PI 16:0_16:1

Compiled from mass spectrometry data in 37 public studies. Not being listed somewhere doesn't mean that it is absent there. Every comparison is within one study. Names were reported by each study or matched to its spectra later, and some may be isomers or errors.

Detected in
- blood plasma (Homo sapiens) [5 studies]
- blood plasma (Mus musculus) [3 studies]
- MDA-MB-231 cells (Homo sapiens) [2 studies]
- ear skin (Mus musculus) [2 studies]
- basal ganglia (Mus musculus) [2 studies]
- cerebellum (Mus musculus) [2 studies]
- cerebral cortex (Mus musculus) [2 studies]
- hippocampus (Mus musculus) [2 studies]
- hypothalamus (Mus musculus) [2 studies]
- medulla (Mus musculus) [2 studies]
- midbrain (Mus musculus) [2 studies]
- pons (Mus musculus) [2 studies]
- thalamus (Mus musculus) [2 studies]
- HEK293 cells (Homo sapiens) [1 study]
- dried blood spots (Homo sapiens) [1 study]
- blood serum (Homo sapiens) [1 study]
- K562 cells (Homo sapiens) [1 study]
- tongue (Homo sapiens) [1 study]
- bone (Homo sapiens) [1 study]
- A375 cells (Homo sapiens) [1 study]
- A549 cells (Homo sapiens) [1 study]
- A549 cells (Homo sapiens with Rickettsia parkeri) [1 study]
- HCT116 spheroids (Homo sapiens) [1 study]
- HT-29 spheroids (Homo sapiens) [1 study]
- aortic valve (Homo sapiens) [1 study]
- subcutaneous adipocytes (Homo sapiens) [1 study]
- MIA PaCa-2 cells (Homo sapiens) [1 study]
- blood (Homo sapiens) [1 study]
- RCC4 cells (Homo sapiens) [1 study]
- dorsolateral prefrontal cortex (Homo sapiens) [1 study]
- HT-1080 cells (Homo sapiens) [1 study]
- adipocyte spheroids (Homo sapiens) [1 study]
- glioblastoma stem cells (Homo sapiens) [1 study]
- small intestine (Mus musculus) [1 study]
- heart (Mus musculus) [1 study]
- olfactory bulb (Mus musculus) [1 study]
- liver (Mus musculus) [1 study]
- KPC cells (Mus musculus) [1 study]
- heart ventricle (Mus musculus) [1 study]
- CD8+ T cells (Mus musculus) [1 study]
- cerebrum (Mus musculus) [1 study]
- bone marrow-derived macrophages (Mus musculus) [1 study]
- spleen (Myotis lucifugus) [1 study]
- spleen (Myotis lucifugus with Pseudogymnoascus destructans) [1 study]
- white adipose tissue (Myotis lucifugus) [1 study]

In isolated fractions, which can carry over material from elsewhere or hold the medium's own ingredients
- kidney cortex, mitochondria (Rattus norvegicus) [1 study]

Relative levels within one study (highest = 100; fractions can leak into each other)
- Mus musculus: medulla 100, pons 87, cerebellum 65, thalamus 64, down to olfactory bulb 1

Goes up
- calcific vs mildly diseased section, in tricuspid aortic valve tissue from female patients with fibro-calcific aortic valve disease: 1.9-fold (n=6)
- fibrotic vs mildly diseased section, in bicuspid aortic valve tissue from female patients with fibro-calcific aortic valve disease: 2.4-fold (n=4)
- diabetes vs non-diabetic controls, in serum from older men: 2.5-fold (n=5)
- LPS plus IFNγ vs untreated, in bone marrow-derived macrophages from mice: 2.1-fold (n=4)
- cerulenin (IC50, 48 h) vs control, in human HCT 116 colorectal cancer spheroids: 1.7-fold (n=5)
- alkylglycerol diet vs standard chow, in non-transgenic mice, in ventricles of 26-week-old female mice: 1.9-fold (n=11)
- alkylglycerol diet vs standard chow, in dilated cardiomyopathy, in ventricles of 26-week-old male mice: 1.5-fold (n=8)
- Zeb1 stable knockdown vs shCtrl control, in human MDA-MB-231 breast cancer cells: 19-fold (n=9)

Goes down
- vemurafenib-resistant vs parental, in human A375 melanoma cells: 1.5-fold (n=4)
- ranolazine vs no ranolazine, in vemurafenib-resistant cells, in human A375 melanoma cells: 2.5-fold (n=4)
- alkylglycerol diet vs standard chow, in dilated cardiomyopathy, in blood plasma of 26-week-old female mice: 2.2-fold (n=7)
- alkylglycerol diet vs standard chow, in non-transgenic mice, in blood plasma of 26-week-old female mice: 1.6-fold (n=11)
- alkylglycerol diet vs standard chow, in dilated cardiomyopathy, in blood plasma of 26-week-old male mice: 1.8-fold (n=8)
- streptozotocin-induced diabetes (16 weeks) vs non-diabetic vehicle, in blood plasma of adult male FVB/NJ mice: 2.7-fold (n=6)
- phosphoethanolamine (5 days) vs control medium, in activated OT-I CD8+ T cells from mice expanded in culture: 1.8-fold (n=5)
- 16 weeks vs 3 weeks old, in cerebellum of male and female C57BL/6NCrl mice: 9.6-fold (n=16)
- 59 weeks vs 16 weeks old, in cerebellum of male and female C57BL/6NCrl mice: 2.6-fold (n=16)
- 16 weeks vs 3 weeks old, in cerebral cortex of male and female C57BL/6NCrl mice: 16-fold (n=16)
- Spade vs wild type at 10 weeks, in ear skin of mice at 10 weeks of age: 2.5-fold (n=3)
- CMPD1 (25 µM, 14 days) persister cells vs untreated parent cells, in human RKI1 patient-derived glioblastoma stem cells: 2.3-fold (n=3)
- 1000 nM methotrexate (24 h) vs vehicle, in human K562 cells: 5.6-fold (n=10)

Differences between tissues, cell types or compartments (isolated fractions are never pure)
- cerebellum vs cerebral cortex, both 16 weeks old, in Mus musculus: 2.8-fold higher (n=16)
- cerebellum vs cerebral cortex, in brain regions of 92-week-old wild-type C57BL/6N mice: 2.9-fold higher (n=16)
- olfactory bulb vs cerebral cortex, in brain regions of 92-week-old wild-type C57BL/6N mice: 12-fold lower (n=15)